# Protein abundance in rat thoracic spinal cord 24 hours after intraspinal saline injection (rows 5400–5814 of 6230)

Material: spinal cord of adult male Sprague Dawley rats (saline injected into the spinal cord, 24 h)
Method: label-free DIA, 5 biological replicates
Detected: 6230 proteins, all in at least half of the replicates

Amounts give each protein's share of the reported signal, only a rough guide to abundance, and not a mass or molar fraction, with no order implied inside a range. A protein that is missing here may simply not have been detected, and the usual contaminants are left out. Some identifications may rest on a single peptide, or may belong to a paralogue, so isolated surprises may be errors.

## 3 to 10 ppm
AABR07048473.1 (Zinc finger protein 37 homolog); Aadat (Kynurenine/alpha-aminoadipate aminotransferase, mitochondrial); Aass (Alpha-aminoadipic semialdehyde synthase, mitochondrial); Abca1 (ATP binding cassette subfamily A member 1); Abcc1 (Multidrug resistance-associated protein 1); Acot1 (Acyl-coenzyme A thioesterase 1); Acsl5 (Long-chain-fatty-acid--CoA ligase 5); Actn3 (Actinin alpha 3); Adamts4 (A disintegrin and metalloproteinase with thrombospondin motifs 4); Adipoq (30 kDa adipocyte complement-related protein); Alg3 (Dol-P-Man:Man(5)GlcNAc(2)-PP-Dol alpha-1,3-mannosyltransferase); Ampd1 (AMP deaminase 1); Ankrd34a (Ankyrin repeat domain-containing protein 34A); Ano4 (Anoctamin); Ap4e1 (AP-4 complex subunit epsilon); Apbb1ip (Amyloid beta A4 precursor protein-binding family B member 1-interacting protein); Apbb2 (Amyloid beta precursor protein binding family B member 2); Apobec2 (Apolipoprotein B mRNA editing enzyme catalytic subunit 2); Arl15 (ADP-ribosylation factor like GTPase 15); Atg101 (Autophagy-related protein 101); B3glct (Beta 3-glucosyltransferase); Bace1 (Beta-secretase 1); Bbs7 (Bardet-Biedl syndrome 7 protein homolog); Bicd2 (BICD cargo adaptor 2); Bspry (B box and SPRY domain-containing protein); Btaf1 (B-TFIID TATA-box binding protein associated factor 1); Btd (Biotinidase); Bzw2 (eIF5-mimic protein 1); C15h14orf119 (Similar to 1700123O20Rik protein); Calcb (Calcitonin gene-related peptide 2).
Cdc123 (Translation initiation factor eIF2 assembly protein); Cdk9 (Cyclin-dependent kinase 9); Chrm2 (Muscarinic acetylcholine receptor M2); Chtopl1 (Chromatin target of PRMT1-like 1); Cldn10 (Claudin); Cmc1 (COX assembly mitochondrial protein); Cmc4 (C-X9-C motif containing 4); Cmtm4 (CKLF-like MARVEL transmembrane domain containing 4); Cndp1 (Beta-Ala-His dipeptidase); Cnot2 (CCR4-NOT transcription complex, subunit 2); Col4a6 (Collagen type IV alpha 6 chain); Col5a3 (Collagen type V alpha 3 chain); Cpa4 (Carboxypeptidase A4); Cpsf1 (Cleavage and polyadenylation specific factor 1); Cptp (Ceramide-1-phosphate transfer protein); Crlf3 (Cytokine receptor-like factor 3); Crybb1 (Beta-crystallin B1); Dab2 (Disabled homolog 2); Dcun1d4 (Defective in cullin neddylation 1 domain containing 4); Ddx21 (Nucleolar RNA helicase 2); Dennd4a (DENN domain containing 4A); Dennd4c (DENN domain containing 4C); Dennd6a (DENN domain containing 6A); Dnajc16 (DnaJ homolog subfamily C member 16); Dohh (Deoxyhypusine hydroxylase); Dop1b (DOP1 leucine zipper like protein B); Dtnb (Dystrobrevin beta); Egfr (Receptor protein-tyrosine kinase); ENSRNOG00000067512 (Glutamyl/glutaminyl-tRNA synthetase class Ib catalytic domain-containing protein); ENSRNOG00000068086 (Large ribosomal subunit protein uL11 C-terminal domain-containing protein).
ENSRNOG00000069813 (Guanine nucleotide-binding protein G(I)/G(S)/G(T) subunit beta-1); Epb41l5 (Band 4.1-like protein 5); Ercc1 (ERCC excision repair 1, endonuclease non-catalytic subunit); Ercc4 (ERCC excision repair 4, endonuclease catalytic subunit); Fads2 (Acyl-CoA 6-desaturase); Fbll1 (Fibrillarin-like 1); Fbln2 (Fibulin 2); Fgf2 (Fibroblast growth factor 2); Fnbp1l (Formin-binding protein 1-like); Frmd4a (FERM domain containing 4A); Gga2 (Golgi associated, gamma adaptin ear containing, ARF binding protein 2); Ghdc (GH3 domain containing); Gjb2 (Gap junction beta-2 protein); Glyctk (Glycerate kinase); Gpc6 (Glypican 6); Gramd4 (GRAM domain containing 4); Guf1 (GTP binding elongation factor GUF1); Gusb (Beta-glucuronidase); Haghl (Hydroxyacylglutathione hydrolase-like); Hbe1l-ps1 (Hemoglobin subunit epsilon 1 like, pseudogene 1); Hecw1 (HECT-type E3 ubiquitin transferase); Hgsnat (Heparan-alpha-glucosaminide N-acetyltransferase); Hif1an (Hypoxia inducible factor 1 subunit alpha inhibitor); Hsd11b1 (11-beta-hydroxysteroid dehydrogenase 1); Igdcc4 (Immunoglobulin superfamily, DCC subclass, member 4); Ik (Protein Red); Ilkap (Integrin-linked kinase-associated serine/threonine phosphatase 2C); Inmt (Indolethylamine N-methyltransferase); Kcnab3 (Voltage-gated potassium channel subunit beta-3); Kcnc2 (Voltage-gated potassium channel KCNC2).
Kcnq2 (Potassium voltage-gated channel subfamily KQT member 2); Kng1 (Kininogen-1); Lbp (Lipopolysaccharide-binding protein); Lgals9 (Galectin-9); Lig3 (DNA ligase); Lonp2 (Lon protease homolog 2, peroxisomal); Lrch1 (Leucine rich repeats and calponin homology domain containing 1); Lrrn1 (Leucine-rich repeat neuronal protein 1); Luc7l (LUC7-like); Maco1 (Macoilin); Manba (Beta-mannosidase); Manbal (Mannosidase beta like); Map3k4 (Mitogen activated protein kinase kinase kinase 4); Mark4 (non-specific serine/threonine protein kinase); Matk (Megakaryocyte-associated tyrosine-protein kinase); Mbd2 (Methyl-CpG binding domain protein 2); Mdga2 (MAM domain-containing glycosylphosphatidylinositol anchor protein 2); Megf10 (Multiple EGF-like domains 10); Mfsd1 (Lysosomal dipeptide transporter MFSD1); Mindy3 (Ubiquitin carboxyl-terminal hydrolase MINDY); Mkln1 (Muskelin); Mme (Neprilysin); Mpv17 (Mitochondrial inner membrane protein Mpv17); Mrfap1 (MORF4 family-associated protein 1); Mrps21 (Mitochondrial ribosomal protein S21); Mrps33 (Small ribosomal subunit protein mS33); Mrps5 (Small ribosomal subunit protein uS5m); Msi1 (RNA-binding protein Musashi homolog 1); Mtm1 (Myotubularin); Mtrf1l (Peptide chain release factor 1-like, mitochondrial).
Myl3 (Myosin light chain 3); Myorg (Myogenesis regulating glycosidase); Nacc1 (Nucleus accumbens-associated protein 1); Ndc1 (Nucleoporin NDC1); Nexn (Nexilin); Nhej1 (Non-homologous end-joining factor 1); Notch1 (Neurogenic locus notch homolog protein 1); Nrp1 (Neuropilin-1); Nup85 (Nuclear pore complex protein Nup85); Olfml1 (Olfactomedin-like protein 1); Optn (Optineurin); Osbpl11 (Oxysterol-binding protein); Osgepl1 (tRNA N6-adenosine threonylcarbamoyltransferase, mitochondrial); Pcdh9 (Protocadherin 9); Pcolce (Procollagen C-endopeptidase enhancer 1); Pde8a (Phosphodiesterase); Peg10 (Paternally expressed 10); Pelp1 (Proline-, glutamic acid- and leucine-rich protein 1); Pex12 (Peroxisome assembly protein 12); Pgghg (Protein-glucosylgalactosylhydroxylysine glucosidase); Phf14 (PHD finger protein 14); Pik3ap1 (Phosphoinositide-3-kinase adaptor protein 1); Pik3c2b (Phosphatidylinositol-4-phosphate 3-kinase, catalytic subunit type 2 beta); Plod3 (Multifunctional procollagen lysine hydroxylase and glycosyltransferase LH3); Plppr1 (Phospholipid phosphatase-related protein type 1); Pltp (Phospholipid transfer protein); Plxdc2 (Plexin domain containing 2); Pm20d1 (Peptidase M20 domain containing 1); Podxl2 (Podocalyxin-like 2); Poldip3 (DNA polymerase delta interacting protein 3).
Ppp1r1c (Protein phosphatase 1, regulatory (inhibitor) subunit 1C); Prkd1 (Serine/threonine-protein kinase D1); Prmt3 (Protein arginine N-methyltransferase 3); Prpf40a (Pre-mRNA processing factor 40 homolog A); Psmg1 (Proteasome assembly chaperone 1); Ptpn5 (Tyrosine-protein phosphatase non-receptor type 5); Ptprc (Receptor-type tyrosine-protein phosphatase C); Ptprm (protein-tyrosine-phosphatase); Pusl1 (tRNA pseudouridine synthase); Q6AY72 (UPF0449 protein C19orf25 homolog); Qrich1 (Glutamine-rich 1); R3hcc1 (R3H domain and coiled-coil containing 1); Rab3ip (Rab-3A-interacting protein); Rassf5 (Ras association domain-containing protein 5); Rbbp5 (RB binding protein 5, histone lysine methyltransferase complex subunit); Rbms1 (RNA-binding motif, single-stranded-interacting protein 1); Rbp4 (Retinol-binding protein 4); RGD1309362 (Similar to interferon-inducible GTPase); Rhof (Ras homolog family member F, filopodia associated); Rint1 (RAD50 interactor 1); Rit1 (Ras-like without CAAX 1); Rnf130 (E3 ubiquitin-protein ligase RNF130); Rtl8a (Retrotransposon Gag like 8A); S100a11 (Protein S100-A11); Sbno1 (Protein strawberry notch homolog 1); Scaf8/Scaf4 (SR-related and CTD-associated factor 8); Scn7a (Sodium channel protein type 7 subunit alpha); Sdf4 (45 kDa calcium-binding protein); Serpinf2 (Serpin family F member 2); Serping1 (Plasma protease C1 inhibitor).
Serpini1 (Neuroserpin); Sgk2 (Serine/threonine-protein kinase Sgk2); Sh2d5 (SH2 domain containing 5); Slc6a6 (Sodium- and chloride-dependent taurine transporter); Smarce1 (SWI/SNF-related matrix-associated actin-dependent regulator of chromatin subfamily E member 1); Smpd4 (Sphingomyelin phosphodiesterase 4); Smurf2 (E3 ubiquitin-protein ligase); Snx16 (Sorting nexin-16); Snx32 (Sorting nexin); Spred1 (Sprouty-related, EVH1 domain containing 1); Stn1 (CST complex subunit STN1); Stx17 (Syntaxin-17); Stx3 (Syntaxin-3); Syt5 (Synaptotagmin-5); Tbc1d7 (TBC1 domain family member 7); Tm2d2 (TM2 domain-containing protein 2); Tmem143 (Transmembrane protein 143); Tmem223 (Transmembrane protein 223); Tmem97 (Sigma intracellular receptor 2); Tnks (Poly [ADP-ribose] polymerase); Tor1a (Torsin-1A); Tprn (Taperin); Trip4 (Thyroid hormone receptor interactor 4); Ttc3 (E3 ubiquitin-protein ligase TTC3); Tulp3 (Tubby-like protein); Txnl4b (Thioredoxin-like protein); Ubqln4 (Ubiquilin 4); Uck2 (Uridine-cytidine kinase 2); Ugt1a6 (UDP-glucuronosyltransferase 1A6); Urgcp (Upregulator of cell proliferation).
Vma12 (Vacuolar ATPase assembly protein VMA12); Wsb2 (WD repeat and SOCS box-containing 2); Xrn2 (5'-3' exoribonuclease); Yod1 (Ubiquitin thioesterase OTU1); Zdhhc3 (Palmitoyltransferase ZDHHC3); Zfp706 (Zinc finger protein 706); Zfyve21 (Zinc finger FYVE domain-containing protein 21).

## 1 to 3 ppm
Abhd17a (Alpha/beta hydrolase domain-containing protein 17A); Ace (Angiotensin-converting enzyme); Acsm5 (Acyl-coenzyme A synthetase ACSM5, mitochondrial); Adam9 (ADAM metallopeptidase domain 9); Adck5 (AarF domain containing kinase 5); Adgrg6 (Adhesion G protein-coupled receptor G6); Akt2 (RAC-beta serine/threonine-protein kinase); Alkbh6 (AlkB homolog 6); Anapc5 (Anaphase-promoting complex subunit 5); Ankrd34b (Ankyrin repeat domain 34B).
Antxr2 (Anthrax toxin receptor); Asb13 (Ankyrin repeat and SOCS box-containing 13); Asb6 (Ankyrin repeat and SOCS box-containing 6); Asphd1 (Aspartate beta-hydroxylase domain containing 1); Astn1 (Astrotactin 1); Bbs2 (BBSome complex member BBS2); Bmerb1 (bMERB domain-containing protein 1); Bst2 (Bone marrow stromal antigen 2); Bud31 (Protein BUD31 homolog); Cacna1b (Voltage-dependent N-type calcium channel subunit alpha-1B).
Caskin2 (Cask-interacting protein 2); Cby1 (Protein chibby homolog 1); Ccdc28a (Coiled-coil domain containing 28A); Ccdc85c (Coiled-coil domain containing 85C); Cd93 (Complement component C1q receptor); Cdk4 (Cyclin-dependent kinase 4); Chac2 (Putative glutathione-specific gamma-glutamylcyclotransferase 2); Clcn5 (H(+)/Cl(-) exchange transporter 5); Cnep1r1 (Nuclear envelope phosphatase-regulatory subunit 1); Cntn6 (Contactin-6).
Cox18 (Cytochrome c oxidase assembly factor COX18); Cpeb4 (Cytoplasmic polyadenylation element binding protein 4); Cpne7 (Copine-7); Cradd (CASP2 and RIPK1 domain containing adaptor with death domain); Csnk1e (non-specific serine/threonine protein kinase); Csnk1g1 (Casein kinase I isoform gamma-1); Ctdp1 (protein-serine/threonine phosphatase); Cyp2s1 (Cytochrome P450); Cyth3 (Cytohesin-3); Cyth4 (Cytohesin 4).
Dap (Death-associated protein 1); Dbil5 (Diazepam-binding inhibitor-like 5); Dennd1b (DENN domain containing 1B); Dkk3 (Dickkopf WNT signaling pathway inhibitor 3); Dnaaf9 (Dynein axonemal assembly factor 9); Dph2 (2-(3-amino-3-carboxypropyl)histidine synthase subunit 2); Ebf1 (Transcription factor COE1); Eepd1 (Endonuclease/exonuclease/phosphatase family domain-containing protein 1); Eif1a (Eukaryotic translation initiation factor 1A); Eif2d (Eukaryotic translation initiation factor 2D).
Eif2s3y (Eukaryotic translation initiation factor 2 subunit 3, Y-linked); ENSRNOG00000064457 (Cytochrome c oxidase assembly factor 5); ENSRNOG00000069392 (dihydrolipoyl dehydrogenase); Erg28 (Ergosterol biosynthesis 28 homolog); Exd2 (Exonuclease 3'-5' domain containing 2); Exosc2 (Exosome component 2); F9 (Coagulation factor IX); Fabp4 (Fatty acid-binding protein, adipocyte); Fadd (FAS-associated death domain protein); Fam169a (Family with sequence similarity 169, member A).
Fam219a (Family with sequence similarity 219, member A); Fbxl17l1 (F-box and leucine-rich repeat protein 17 like 1); Fcgrt (IgG receptor FcRn large subunit p51); Fhl3 (Four and a half LIM domains 3); Fkbp9 (Peptidyl-prolyl cis-trans isomerase FKBP9); Fto (Alpha-ketoglutarate-dependent dioxygenase FTO); Galnt1 (Polypeptide N-acetylgalactosaminyltransferase 1); Gas7 (Growth arrest-specific protein 7); Gatb (Glutamyl-tRNA(Gln) amidotransferase subunit B, mitochondrial); Gchfr (GTP cyclohydrolase 1 feedback regulatory protein).
Golm2 (Protein GOLM2); Gpt2 (alanine transaminase); Grm8 (Metabotropic glutamate receptor 8); H6pd (Hexose-6-phosphate dehydrogenase (glucose 1-dehydrogenase)); Hnmt (Histamine N-methyltransferase); Igfbp6 (Insulin-like growth factor-binding protein 6); Inppl1 (Phosphatidylinositol 3,4,5-trisphosphate 5-phosphatase 2); Ipo8 (Importin 8); Iqgap2 (IQ motif containing GTPase activating protein 2); Irs2 (Insulin receptor substrate 2).
Islr (Immunoglobulin superfamily containing leucine-rich repeat); Isoc2 (Isochorismatase domain-containing protein 2); Jakmip2 (Janus kinase and microtubule interacting protein 2); Kcnd3 (A-type voltage-gated potassium channel KCND3); Kcnip4 (Kv channel-interacting protein 4); Kctd7 (BTB/POZ domain-containing protein KCTD7); Kctd9 (Potassium channel tetramerization domain containing 9); Larp7 (La-related protein 7); Lgals3bp (Galectin-3-binding protein); Lipt1 (Lipoyltransferase 1).
Lmbrd2 (LMBR1 domain containing 2); Lsm14a (LSM14A mRNA processing body assembly factor); Maged1 (Melanoma-associated antigen D1); Map2k3 (mitogen-activated protein kinase kinase); Mcf2l (Guanine nucleotide exchange factor DBS); Mdk (Midkine); Mfap4 (Microfibril associated protein 4); Mib2 (E3 ubiquitin-protein ligase MIB2); Mpped2 (Metallophosphoesterase MPPED2); Mrpl28 (Large ribosomal subunit protein bL28m).
Mrpl30 (Large ribosomal subunit protein uL30m); Mtfmt (Methionyl-tRNA formyltransferase, mitochondrial); Mtmr12 (Myotubularin-related protein 12); Mzt1 (Mitotic spindle organizing protein 1); Naa38 (N(alpha)-acetyltransferase 38, NatC auxiliary subunit); Ncf1 (Neutrophil cytosolic factor 1); Ndfip2 (Nedd4 family interacting protein 2); Nfic (Nuclear factor 1); Nnmt (Nicotinamide N-methyltransferase); Nolc1 (Nucleolar and coiled-body phosphoprotein 1).
Nprl2 (NPR2-like, GATOR1 complex subunit); Nptxr (Neuronal pentraxin receptor); Nt5dc2 (5'-nucleotidase domain-containing protein 2); Ntng1 (Netrin G1); Nup37 (Nucleoporin 37); Osbpl5 (Oxysterol-binding protein); P2ry1 (P2Y purinoceptor 1); P4ha1 (Prolyl 4-hydroxylase subunit alpha-1); Pcm1 (Pericentriolar material 1); Pex10 (RING-type E3 ubiquitin transferase).
Phactr2 (Phosphatase and actin regulator 2); Phactr4 (Phosphatase and actin regulator 4); Phax (Phosphorylated adapter RNA export protein); Phc3 (Polyhomeotic homolog 3); Phykpl (5-phosphohydroxy-L-lysine phospho-lyase); Plch2 (Phosphoinositide phospholipase C); Plek (Pleckstrin); Plppr3 (Phospholipid phosphatase-related protein type 3); Polr2h (DNA-directed RNA polymerases I, II, and III subunit RPABC3); Pomk (Protein O-mannose kinase).
Ppip5k1 (Inositol hexakisphosphate and diphosphoinositol-pentakisphosphate kinase 1); Ppp1r13b (Protein phosphatase 1, regulatory subunit 13B); Ppp4r1 (Serine/threonine-protein phosphatase 4 regulatory subunit 1); Ptcd2 (Pentatricopeptide repeat-containing protein 2, mitochondrial); Pwp1 (PWP1 homolog, endonuclein); Q5M845 (UPF0462 protein C4orf33 homolog); Q6AXM9 (RNA ligase 1); Ranbp10 (RAN binding protein 10); Rasal1 (RAS protein activator like 1); Rbm15 (RNA binding motif protein 15).
Rbm22 (Pre-mRNA-splicing factor RBM22); Rft1 (Protein RFT1 homolog); Rftn1 (Raftlin lipid raft linker 1); Rhbdf1 (Inactive rhomboid protein 1); Rnaset2-ps1 (Ribonuclease T2, pseudogene 1); Rnf40 (E3 ubiquitin-protein ligase BRE1B); Rpap3 (RNA polymerase II-associated protein 3); Rpl26-ps9 (Ribosomal protein L26, pseudogene 9); Rpl27l4 (Ribosomal protein L27 like 4); Rundc3b (RUN domain-containing protein 3B).
Samd14 (Sterile alpha motif domain-containing protein 14); Scap (Sterol regulatory element-binding protein cleavage-activating protein); Sema4f (Semaphorin-4F); Serinc1 (Serine incorporator 1); Serpina3m (Serine protease inhibitor A3M); Serpina4 (Serpin family A member 4); Slc25a26 (Mitochondrial S-adenosylmethionine carrier protein); Slc2a6 (Solute carrier family 2 member 6); Slc35b1 (Solute carrier family 35 member B1); Slc36a1 (Proton-coupled amino acid transporter 1).
Slc41a3 (Solute carrier family 41 member 3); Smad1 (Mothers against decapentaplegic homolog 1); Smg5 (Nonsense-mediated mRNA decay factor); Smpd2 (Sphingomyelin phosphodiesterase 2); Smsl1 (Spermine synthase like 1); Spg21 (Maspardin); Spns1 (Protein spinster homolog 1); Srsf11 (Serine and arginine rich splicing factor 11); Ssbp3 (Single-stranded DNA-binding protein 3); Sst (Somatostatin).
Stambpl1 (STAM binding protein-like 1); Stat6 (Signal transducer and activator of transcription); Stk26 (non-specific serine/threonine protein kinase); Sumo2 (Small ubiquitin-related modifier 2); Sun1 (Sad1 and UNC84 domain containing 1); Taok3 (Serine/threonine-protein kinase TAO3); Tep1 (Telomerase protein component 1); Tfb1m (Dimethyladenosine transferase 1, mitochondrial); Timmdc1 (Complex I assembly factor TIMMDC1, mitochondrial); Tmem117 (Transmembrane protein 117).
Tmem130 (Transmembrane protein 130); Tmem63c (Osmosensitive cation channel TMEM63C); Tmem88b (Transmembrane protein 88B); Tox4 (TOX high mobility group box family member 4); Tpst1 (Protein-tyrosine sulfotransferase 1); Tsc22d1 (TSC22 domain family protein 1); Tspan14 (Tetraspanin); Tspan31 (Tetraspanin-31); Tub (Tubby protein homolog); Ubap1 (Ubiquitin-associated protein 1).
Ulk1 (Serine/threonine-protein kinase); Uqcc4 (Ubiquinol-cytochrome c reductase complex assembly factor 4); Usp39 (ubiquitinyl hydrolase 1); Vars2 (Valine--tRNA ligase, mitochondrial); Wdr18 (WD repeat-containing protein 18); Wdr59 (WD repeat domain 59); Yy1 (Transcription factor YY1); Zhx2 (Zinc fingers and homeoboxes protein 2).